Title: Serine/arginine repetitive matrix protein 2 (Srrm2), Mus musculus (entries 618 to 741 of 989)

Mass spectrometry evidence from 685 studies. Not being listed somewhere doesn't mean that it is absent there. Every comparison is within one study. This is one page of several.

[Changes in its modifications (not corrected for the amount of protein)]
- S1650 phosphorylation (Q8BTI8): mouse 3T3-L1 adipocytes differentiated in culture; chronic insulin vs untreated, both insulin-stimulated: 2.3x lower (n=4)
- S1650 phosphorylation (Q8BTI8): mouse 3T3-L1 adipocytes differentiated in culture; TNF vs untreated, both insulin-stimulated: 2.1x lower (n=4)
- S1650 phosphorylation (Q8BTI8): mouse 3T3-L1 adipocytes differentiated in culture; dexamethasone vs untreated, both unstimulated: 1.7x higher (n=4)
- S1650 phosphorylation (Q8BTI8): ULK1/ULK2 double knockout mouse embryonic fibroblasts; HBSS starvation (1 h) vs fed DMEM, in ULK1-re-expressing cells: 1.6x higher (n=5)
- S1650 phosphorylation (Q8BTI8): mouse embryonic stem cells (E14TG2a) differentiated towards epiblast-like cells; 30 min of epiblast-like cell induction vs untreated: 7.3x lower (n=4)
- S1650 phosphorylation (Q8BTI8): Erk1-knockout, Erk2-null mouse embryonic stem cells expressing analogue-sensitive Erk2 Q103A and inducible cRAF-ErT2; 4OHT induction of cRAF-ErT2 (2 h) vs non-induced, both with DMSO: 1.5x lower (n=3)
- S1650 phosphorylation (Q8BTI8): hippocampus of adult male C57BL/6N mice; pilocarpine-induced status epilepticus vs mock treatment, both 4 h after, diazepam given to both: 1.9x lower (n=4)
- S1650 phosphorylation (Q8BTI8): liver of adult male fasted mice with inducible hepatocyte-specific Lkb1 deletion or Cre-negative Lkb1 flox littermate controls; hepatocyte Lkb1 knockout vs wild type, fasted: quantified only in WT fasted (n=4)
- S1665 phosphorylation (Q8BTI8): mouse Ba/F3 pro-B cells expressing JAK2; JAK2 V617F vs wild-type JAK2, both untreated: quantified only in V617F untreated (n=4)
- S1667 phosphorylation (Q8BTI8): mouse Ba/F3 pro-B cells expressing JAK2; ruxolitinib and EPO vs EPO alone, wild-type JAK2: 1.5x lower (n=4)
- S1667 phosphorylation (Q8BTI8): mouse Ba/F3 pro-B cells expressing JAK2 V617F; Ybx1 shRNA knockdown vs non-targeting shRNA: 2.4x higher (n=4)
- S1668 phosphorylation (Q8BTI8): mouse Ba/F3 cells expressing FLT3-ITD with the insertion in the juxtamembrane domain; quizartinib (24 h) vs untreated: 1.9x higher (n=4)
- S1668 phosphorylation (Q8BTI8): mouse NIH3T3 cell clones stably expressing human Erk1; day 3 vs day 1 after plating, Erk1 R84H: 4.5x higher (n=3)
- S1669 phosphorylation (Q8BTI8): mouse Ba/F3 pro-B cells expressing JAK2 V617F; Ybx1 shRNA knockdown vs non-targeting shRNA: 2.3x higher (n=4)
- S1669 phosphorylation (Q8BTI8): mouse Ba/F3 cells expressing FLT3-ITD with the insertion in the juxtamembrane domain; quizartinib (24 h) vs untreated: 1.9x higher (n=4)
- S1674 phosphorylation (Q8BTI8): mouse Ba/F3 pro-B cells expressing JAK2; JAK2 V617F vs wild-type JAK2, both untreated: 3.5x higher (n=4)
- S1683 phosphorylation (Q8BTI8): mouse Ba/F3 pro-B cells expressing JAK2; JAK2 V617F vs wild-type JAK2, both untreated: 5.2x higher (n=4)
- S1683 phosphorylation (Q8BTI8): mouse Ba/F3 pro-B cells expressing JAK2; EPO vs untreated, wild-type JAK2: 3.3x higher (n=4)
- S1683 phosphorylation (Q8BTI8): mouse NIH3T3 cell clones stably expressing human Erk1; day 3 vs day 1 after plating, Erk1 R84S: 5.5x higher (n=3)
- S1685 phosphorylation (Q8BTI8): mouse Ba/F3 cells expressing FLT3-ITD with the insertion in the juxtamembrane domain; quizartinib (24 h) vs untreated: 2.1x higher (n=4)
- S1685 phosphorylation (Q8BTI8): mouse NIH3T3 cell clones stably expressing human Erk1; day 3 vs day 1 after plating, Erk1 R84H: 6.2x higher (n=3)
- S1685 phosphorylation (Q8BTI8): mouse NIH3T3 cell clones stably expressing human Erk1; day 3 vs day 1 after plating, Erk1 R84S: 5.3x higher (n=3)
- S1687 phosphorylation (Q8BTI8): mouse Ba/F3 pro-B cells expressing JAK2; JAK2 V617F vs wild-type JAK2, both untreated: 2.2x higher (n=4)
- S1687 phosphorylation (Q8BTI8): mouse Ba/F3 pro-B cells expressing JAK2 V617F; Ybx1 shRNA knockdown vs non-targeting shRNA: quantified only in Ybx1 knockdown (n=4)
- S1687 phosphorylation (Q8BTI8): mouse NIH3T3 cell clones stably expressing human Erk1; day 3 vs day 1 after plating, Erk1 R84H: 3.5x higher (n=3)
- S1687 phosphorylation (Q8BTI8): mouse NIH3T3 cell clones stably expressing human Erk1; day 3 vs day 1 after plating, Erk1 R84S: 3x higher (n=3)
- S1688 phosphorylation (Q8BTI8): mouse Ba/F3 pro-B cells expressing JAK2; JAK2 V617F vs wild-type JAK2, both untreated: 1.9x higher (n=4)
- S1688 phosphorylation (Q8BTI8): mouse NIH3T3 cell clones stably expressing human Erk1; day 3 vs day 1 after plating, wild-type Erk1: 3.8x lower (n=3)
- S1718 and/or S1720 phosphorylation (Q8BTI8): mouse Ba/F3 pro-B cells expressing JAK2; EPO vs untreated, wild-type JAK2: 8x higher (n=4)
- S1718 and/or S1720 phosphorylation (Q8BTI8): quiescent primary lung fibroblasts from mice, grown to confluence in culture; 32 °C vs 37 °C, both in 350 mOsm/l medium: 2.3x lower (n=2)
- S1729 and/or S1731 phosphorylation (Q8BTI8): Erk1-knockout, Erk2-null mouse embryonic stem cells expressing analogue-sensitive Erk2 Q103A and inducible cRAF-ErT2; 4OHT induction of cRAF-ErT2 (2 h) vs non-induced, both with DMSO: 1.7x lower (n=3)
- S1747 phosphorylation (Q8BTI8): mouse Ba/F3 pro-B cells expressing JAK2; JAK2 V617F vs wild-type JAK2, both untreated: 3.8x lower (n=4)
- S1749 phosphorylation (Q8BTI8): mouse Ba/F3 pro-B cells expressing JAK2; JAK2 V617F vs wild-type JAK2, both untreated: quantified only in WT untreated (n=4)
- S1749 phosphorylation (Q8BTI8): mouse Ba/F3 pro-B cells expressing JAK2; EPO vs untreated, wild-type JAK2: quantified only in WT untreated (n=4)
- S1774 phosphorylation (Q8BTI8): 3T3-L1 adipocytes differentiated in culture from fibroblasts; BCNU and auranofin (2 h) vs untreated, both stimulated with insulin: 4.1x higher (n=4)
- S1774 phosphorylation (Q8BTI8): mouse Ba/F3 pro-B cells expressing JAK2; ruxolitinib and EPO vs EPO alone, wild-type JAK2: 2.2x lower (n=4)
- S1774+S1780 phosphorylation (Q8BTI8): cortex of 4-6 week-old mice; TrkC D240A;D242A knock-in vs wild type: 1.5x lower (n=4)
- S1778+S1780 phosphorylation (Q8BTI8): cortex of 4-6 week-old mice; TrkC D240A;D242A knock-in vs wild type: 1.5x lower (n=4)
- S178 phosphorylation (Q8BTI8): mouse Ba/F3 pro-B cells expressing JAK2; JAK2 V617F vs wild-type JAK2, both untreated: quantified only in V617F untreated (n=4)
- S178 phosphorylation (Q8BTI8): mouse Ba/F3 pro-B cells expressing JAK2; EPO vs untreated, wild-type JAK2: quantified only in WT EPO (n=4)
- S1780 phosphorylation (Q8BTI8): mouse 3T3-L1 adipocytes differentiated in culture; insulin (100 nM, 10 min) vs no insulin, in control cells: 2.2x lower (n=6)
- S1780 phosphorylation (Q8BTI8): cortex of 4-6 week-old mice; TrkC D240A;D242A knock-in vs wild type: 1.8x lower (n=4)
- S179 phosphorylation (Q8BTI8): mouse Ba/F3 pro-B cells expressing JAK2; JAK2 V617F vs wild-type JAK2, both untreated: quantified only in V617F untreated (n=4)
- S179 phosphorylation (Q8BTI8): mouse Ba/F3 pro-B cells expressing JAK2 V617F; Ybx1 shRNA knockdown vs non-targeting shRNA: 1.8x higher (n=4)
- S1798 and/or T1800 phosphorylation (Q8BTI8): mouse 3T3-L1 adipocytes differentiated in culture; TNF vs untreated, both insulin-stimulated: 1.8x lower (n=4)
- S1798 and/or T1800 phosphorylation (Q8BTI8): liver of adult male fasted mice with inducible hepatocyte-specific Lkb1 deletion or Cre-negative Lkb1 flox littermate controls; hepatocyte Lkb1 knockout vs wild type, fasted: quantified only in WT fasted (n=4)
- S1822 phosphorylation (Q8BTI8): mouse Ba/F3 pro-B cells expressing JAK2; EPO vs untreated, wild-type JAK2: quantified only in WT EPO (n=4)
- S1825 phosphorylation (Q8BTI8): mouse Ba/F3 pro-B cells expressing JAK2; JAK2 V617F vs wild-type JAK2, both untreated: 2.9x lower (n=4)
- S1825 phosphorylation (Q8BTI8): quiescent primary lung fibroblasts from mice, grown to confluence in culture; 450 mOsm/l medium vs 350 mOsm/l control, both at 37 °C: 1.8x higher (n=2)
- S1825 phosphorylation (Q8BTI8): quiescent primary lung fibroblasts from mice, grown to confluence in culture; 32 °C vs 37 °C, both in 350 mOsm/l medium: 2.1x lower (n=2)
- S1825 phosphorylation (Q8BTI8): mouse NIH3T3 cell clones stably expressing human Erk1; day 3 vs day 1 after plating, wild-type Erk1: 2.5x higher (n=3)
- S1825 phosphorylation (Q8BTI8): mouse NIH3T3 cell clones stably expressing human Erk1; day 3 vs day 1 after plating, Erk1 R84H: 3.7x higher (n=3)
- S1832 phosphorylation (Q8BTI8): mouse NIH3T3 cell clones stably expressing human Erk1; BVD-523 vs no inhibitor, wild-type Erk1, day 3: 2.9x lower (n=3)
- S1832 and/or S1834 and/or T1836 phosphorylation (Q8BTI8): mouse 3T3-L1 adipocytes differentiated in culture; chronic insulin vs untreated, both insulin-stimulated: 1.8x lower (n=4)
- S1832 and/or S1834 and/or T1836 phosphorylation (Q8BTI8): mouse 3T3-L1 adipocytes differentiated in culture; TNF vs untreated, both insulin-stimulated: 1.8x lower (n=4)
- S1832 and/or S1834 and/or T1836 phosphorylation (Q8BTI8): mouse 3T3-L1 adipocytes differentiated in culture; dexamethasone vs untreated, both unstimulated: 1.6x higher (n=4)
- S1844 phosphorylation (Q8BTI8): mouse 3T3-L1 adipocytes differentiated in culture; TNF vs untreated, both insulin-stimulated: 2.1x lower (n=4)
- S1846 phosphorylation (Q8BTI8): mouse 3T3-L1 adipocytes differentiated in culture; insulin (100 nM, 10 min) vs no insulin, in dexamethasone-treated cells: 4.2x lower (n=4)
- S1846 phosphorylation (Q8BTI8): mouse 3T3-L1 adipocytes differentiated in culture; dexamethasone vs untreated, both unstimulated: 3.4x higher (n=4)
- S1846 phosphorylation (Q8BTI8): mouse Ba/F3 pro-B cells expressing JAK2; JAK2 V617F vs wild-type JAK2, both untreated: 1.6x lower (n=4)
- S1846 phosphorylation (Q8BTI8): Erk1-knockout, Erk2-null mouse embryonic stem cells expressing analogue-sensitive Erk2 Q103A and inducible cRAF-ErT2; 4OHT induction of cRAF-ErT2 (2 h) vs non-induced, both with DMSO: 1.8x lower (n=3)
- S1849 phosphorylation (Q8BTI8): mouse 3T3-L1 adipocytes differentiated in culture; dexamethasone vs untreated, both unstimulated: 3.4x higher (n=4)
- S1849 phosphorylation (Q8BTI8): mouse Ba/F3 pro-B cells expressing JAK2; JAK2 V617F vs wild-type JAK2, both untreated: 1.7x lower (n=4)
- S1849 phosphorylation (Q8BTI8): mouse NIH3T3 cell clones stably expressing human Erk1; day 3 vs day 1 after plating, wild-type Erk1: 2.6x higher (n=3)
- S1849 phosphorylation (Q8BTI8): mouse NIH3T3 cell clones stably expressing human Erk1; day 3 vs day 1 after plating, Erk1 R84H: 5.5x higher (n=3)
- S1864 phosphorylation (Q8BTI8): Erk1-knockout, Erk2-null mouse embryonic stem cells expressing analogue-sensitive Erk2 Q103A and inducible cRAF-ErT2; 4OHT induction of cRAF-ErT2 (2 h) vs non-induced, both with DMSO: 1.5x lower (n=3)
- S1866 phosphorylation (Q8BTI8): mouse 3T3-L1 adipocytes differentiated in culture; dexamethasone vs untreated, both unstimulated: 1.7x higher (n=4)
- S1866 phosphorylation (Q8BTI8): Erk1-knockout, Erk2-null mouse embryonic stem cells expressing analogue-sensitive Erk2 Q103A and inducible cRAF-ErT2; 4OHT induction of cRAF-ErT2 (2 h) vs non-induced, both with DMSO: 1.5x lower (n=3)
- S1869 phosphorylation (Q8BTI8): quiescent primary lung fibroblasts from mice, grown to confluence in culture; 32 °C vs 37 °C, both in 350 mOsm/l medium: 1.7x lower (n=2)
- S1869 phosphorylation (Q8BTI8): mouse NIH3T3 cell clones stably expressing human Erk1; day 3 vs day 1 after plating, Erk1 R84H: 2.1x higher (n=3)
- S1876 phosphorylation (Q8BTI8): mouse 3T3-L1 adipocytes differentiated in culture; TNF vs untreated, both insulin-stimulated: 1.7x lower (n=4)
- S1878 phosphorylation (Q8BTI8): mouse Ba/F3 pro-B cells expressing JAK2 V617F; MEK inhibitor vs DMSO: 2.3x higher (n=4)
- S1922 phosphorylation (Q8BTI8): mouse 3T3-L1 adipocytes differentiated in culture; chronic insulin vs untreated, both insulin-stimulated: 2x lower (n=4)
- S1922 phosphorylation (Q8BTI8): mouse 3T3-L1 adipocytes differentiated in culture; TNF vs untreated, both insulin-stimulated: 2x lower (n=4)
- S1924 phosphorylation (Q8BTI8): mouse 3T3-L1 adipocytes differentiated in culture; chronic insulin vs untreated, both insulin-stimulated: 1.8x lower (n=4)
- S1924 phosphorylation (Q8BTI8): mouse 3T3-L1 adipocytes differentiated in culture; TNF vs untreated, both insulin-stimulated: 1.5x lower (n=4)
- S1924 phosphorylation (Q8BTI8): Erk1-knockout, Erk2-null mouse embryonic stem cells expressing analogue-sensitive Erk2 Q103A and inducible cRAF-ErT2; 4OHT induction of cRAF-ErT2 (2 h) vs non-induced, both with DMSO: 1.8x lower (n=3)
- S1927 phosphorylation (Q8BTI8): mouse 3T3-L1 adipocytes differentiated in culture; chronic insulin vs untreated, both insulin-stimulated: 1.8x lower (n=4)
- S1927 phosphorylation (Q8BTI8): mouse 3T3-L1 adipocytes differentiated in culture; TNF vs untreated, both insulin-stimulated: 1.5x lower (n=4)
- S1927 phosphorylation (Q8BTI8): Erk1-knockout, Erk2-null mouse embryonic stem cells expressing analogue-sensitive Erk2 Q103A and inducible cRAF-ErT2; 4OHT induction of cRAF-ErT2 (2 h) vs non-induced, both with DMSO: 1.7x lower (n=3)
- S1927 phosphorylation (Q8BTI8): liver of mice; long-acting glucagon analogue vs vehicle, chow diet: 1.7x lower (n=4)
- S1970 phosphorylation (Q8BTI8): mouse 3T3-L1 adipocytes differentiated in culture; TNF vs untreated, both insulin-stimulated: 1.7x lower (n=4)
- S1972 phosphorylation (Q8BTI8): mouse 3T3-L1 adipocytes differentiated in culture; TNF vs untreated, both insulin-stimulated: 1.5x lower (n=4)
- S1982 phosphorylation (Q8BTI8): mouse 3T3-L1 adipocytes differentiated in culture; chronic insulin vs untreated, both insulin-stimulated: 1.7x lower (n=4)
- S1982 phosphorylation (Q8BTI8): mouse 3T3-L1 adipocytes differentiated in culture; dexamethasone vs untreated, both insulin-stimulated: 1.5x higher (n=4)
- S1982 phosphorylation (Q8BTI8): mouse 3T3-L1 adipocytes differentiated in culture; TNF vs untreated, both insulin-stimulated: 1.7x lower (n=4)
- S1982 phosphorylation (Q8BTI8): mouse 3T3-L1 adipocytes differentiated in culture; dexamethasone vs untreated, both unstimulated: 1.6x higher (n=4)
- S1984 phosphorylation (Q8BTI8): mouse Ba/F3 pro-B cells expressing JAK2; ruxolitinib and EPO vs EPO alone, wild-type JAK2: 1.5x higher (n=4)
- S1984 and/or T1986 phosphorylation (Q8BTI8): mouse 3T3-L1 adipocytes differentiated in culture; chronic insulin vs untreated, both insulin-stimulated: 1.6x lower (n=4)
- S1984 and/or T1986 phosphorylation (Q8BTI8): mouse 3T3-L1 adipocytes differentiated in culture; dexamethasone vs untreated, both insulin-stimulated: 1.5x higher (n=4)
- S1984 and/or T1986 phosphorylation (Q8BTI8): mouse 3T3-L1 adipocytes differentiated in culture; TNF vs untreated, both insulin-stimulated: 1.6x lower (n=4)
- S1984 and/or T1986 phosphorylation (Q8BTI8): mouse 3T3-L1 adipocytes differentiated in culture; dexamethasone vs untreated, both unstimulated: 1.5x higher (n=4)
- S1994 phosphorylation (Q8BTI8): mouse 3T3-L1 adipocytes differentiated in culture; TNF vs untreated, both insulin-stimulated: 1.7x lower (n=4)
- S1994 phosphorylation (Q8BTI8): mouse 3T3-L1 adipocytes differentiated in culture; dexamethasone vs untreated, both unstimulated: 1.6x higher (n=4)
- S1996 and/or S1998 phosphorylation (Q8BTI8): mouse 3T3-L1 adipocytes differentiated in culture; TNF vs untreated, both insulin-stimulated: 1.6x lower (n=4)
- S1996 and/or S1998 phosphorylation (Q8BTI8): hearts of 15-week-old male FVB mice; ERRα knockout vs wild type: quantified only in ERRα KO (n=5)
- S2019 phosphorylation (Q8BTI8): hippocampus of adult male C57BL/6N mice; pilocarpine-induced status epilepticus vs mock treatment, both 4 h after, diazepam given to both: 1.4x higher (n=4)
- S2019 and/or T2021 and/or S2023 phosphorylation (Q8BTI8): mouse 3T3-L1 adipocytes differentiated in culture; chronic insulin vs untreated, both insulin-stimulated: 1.6x lower (n=4)
- S2019 and/or T2021 and/or S2023 phosphorylation (Q8BTI8): mouse 3T3-L1 adipocytes differentiated in culture; dexamethasone vs untreated, both insulin-stimulated: 1.6x higher (n=4)
- S2019 and/or T2021 and/or S2023 phosphorylation (Q8BTI8): mouse 3T3-L1 adipocytes differentiated in culture; TNF vs untreated, both insulin-stimulated: 1.8x lower (n=4)
- S2019 and/or T2021 and/or S2023 phosphorylation (Q8BTI8): mouse 3T3-L1 adipocytes differentiated in culture; dexamethasone vs untreated, both unstimulated: 1.6x higher (n=4)
- S2019 and/or T2021 and/or S2023 phosphorylation (Q8BTI8): hearts of 15-week-old male FVB mice; ErbB2 knock-in with ERRα knockout vs wild type: 2.5x higher (n=5)
- S2023 phosphorylation (Q8BTI8): hippocampus of adult male C57BL/6N mice; pilocarpine-induced status epilepticus vs mock treatment, both 4 h after, diazepam given to both: 1.6x higher (n=4)
- S204 phosphorylation (Q8BTI8): hippocampus of adult male C57BL/6N mice; pilocarpine-induced status epilepticus vs mock treatment, both 24 h after, diazepam given to both: 2.7x higher (n=4)
- S2042 and/or T2044 phosphorylation (Q8BTI8): mouse 3T3-L1 adipocytes differentiated in culture; dexamethasone vs untreated, both unstimulated: 1.8x higher (n=4)
- S2052 and/or S2054 and/or T2056 phosphorylation (Q8BTI8): mouse 3T3-L1 adipocytes differentiated in culture; TNF vs untreated, both insulin-stimulated: 1.8x lower (n=4)
- S2062 phosphorylation (Q8BTI8): mouse Ba/F3 pro-B cells expressing JAK2; JAK2 V617F vs wild-type JAK2, both untreated: 1.9x higher (n=4)
- S2070 phosphorylation (Q8BTI8): mouse embryonic stem cells grown in SILAC medium; etoposide (0.5 µM, 4 h) vs untreated: 1.5x higher (n=2)
- S2073 phosphorylation (Q8BTI8): mouse Ba/F3 pro-B cells expressing JAK2 V617F; MEK inhibitor vs DMSO: 2x higher (n=4)
- S2073 phosphorylation (Q8BTI8): Erk1-knockout, Erk2-null mouse embryonic stem cells expressing analogue-sensitive Erk2 Q103A and inducible cRAF-ErT2; 4OHT induction of cRAF-ErT2 (2 h) vs non-induced, both with DMSO: 1.4x lower (n=3)
- S2073 phosphorylation (Q8BTI8): mouse NIH3T3 cell clones stably expressing human Erk1; day 3 vs day 1 after plating, Erk1 R84H: 1.7x lower (n=3)
- S2075 phosphorylation (Q8BTI8): mouse NIH3T3 cell clones stably expressing human Erk1; day 3 vs day 1 after plating, Erk1 R84H: 1.9x lower (n=3)
- S2075 phosphorylation (Q8BTI8): mouse NIH3T3 cell clones stably expressing human Erk1; BVD-523 vs no inhibitor, Erk1 R84S, day 3: 2x lower (n=3)
- S2084 phosphorylation (Q8BTI8): mouse 3T3-L1 adipocytes differentiated in culture; dexamethasone vs untreated, both unstimulated: 1.6x higher (n=4)
- S2084 phosphorylation (Q8BTI8): mouse Ba/F3 pro-B cells expressing JAK2; JAK2 V617F vs wild-type JAK2, both untreated: 1.6x lower (n=4)
- S2084 phosphorylation (Q8BTI8): mouse Ba/F3 pro-B cells expressing JAK2 V617F; Ybx1 shRNA knockdown vs non-targeting shRNA: 1.9x lower (n=4)
- S2084 phosphorylation (Q8BTI8): mouse NIH3T3 cell clones stably expressing human Erk1; day 3 vs day 1 after plating, Erk1 R84H: 4.1x lower (n=3)
- S222 phosphorylation (Q8BTI8): mouse Ba/F3 pro-B cells expressing JAK2 V617F; MEK inhibitor vs DMSO: 2.6x higher (n=4)
- S2224 phosphorylation (Q8BTI8): 3T3-L1 adipocytes differentiated in culture from fibroblasts; BCNU and auranofin (2 h) vs untreated, both without insulin: 2x higher (n=4)
- S2224 phosphorylation (Q8BTI8): 3T3-L1 adipocytes differentiated in culture from fibroblasts; BCNU and auranofin (2 h) vs untreated, both stimulated with insulin: 2.9x higher (n=4)
- S2224 phosphorylation (Q8BTI8): 3T3-L1 adipocytes differentiated in culture from fibroblasts; insulin stimulation vs no insulin, both untreated: 3.5x higher (n=4)
- S2224 phosphorylation (Q8BTI8): mouse 3T3-L1 adipocytes differentiated in culture; insulin (100 nM, 10 min) vs no insulin, in control cells: 2.5x higher (n=6)
- S2224 phosphorylation (Q8BTI8): mouse 3T3-L1 adipocytes differentiated in culture; insulin (100 nM, 10 min) vs no insulin, in dexamethasone-treated cells: 4.3x higher (n=4)
- S2224 phosphorylation (Q8BTI8): mouse 3T3-L1 adipocytes differentiated in culture; insulin (100 nM, 10 min) vs no insulin, in antimycin A-treated cells: 2.5x higher (n=4)